Title: Cricetulus griseus Rpp40 (Ribonuclease P 40 subunit)

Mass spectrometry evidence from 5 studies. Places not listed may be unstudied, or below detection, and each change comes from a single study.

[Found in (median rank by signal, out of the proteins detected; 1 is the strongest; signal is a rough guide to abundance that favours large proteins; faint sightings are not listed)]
CHO-K1 cells  no. 1200 of 4400 (3 studies, 1100 to 1300)
CHO cells  no. 640 of 1100 (1 study)
V79 cells  no. 1100 of 2200 (1 study)
CHO-K1GS cells  no. 2300 of 4700 (1 study)